== UBA2 (SUMO-activating enzyme subunit 2) in Gallus gallus ==

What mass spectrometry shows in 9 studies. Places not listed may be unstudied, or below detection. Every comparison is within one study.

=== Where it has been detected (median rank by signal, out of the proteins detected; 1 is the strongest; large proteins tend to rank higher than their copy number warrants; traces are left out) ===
* chondrogenic micromass culture — rank 680 of 5900 (1 study)
* midbrain — rank 710 of 5800 (1 study)
* bursa of Fabricius (Gallus gallus with Reticuloendotheliosis virus) — rank 700 of 5600 (1 study)
* embryonic fibroblasts — rank 550 of 2300 (1 study)
* brain — rank 940 of 6300 (1 study)
* DT40 cells — rank 890 of 5100 (2 studies, 870 to 910)
* liver — rank 1800 of 5300 (1 study)

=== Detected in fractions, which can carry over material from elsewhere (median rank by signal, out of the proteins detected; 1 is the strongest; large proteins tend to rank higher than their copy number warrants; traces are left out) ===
* DT40 cells, chromatin — rank 1300 of 4200 (1 study)

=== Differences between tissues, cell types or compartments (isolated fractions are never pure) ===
* migrasomes (collagen) vs cell body, in Gallus gallus embryo cells: 1.6-fold lower (n=3)
* migrasomes (trypsin) vs cell body, in Gallus gallus embryo cells: 1.8-fold lower (n=2)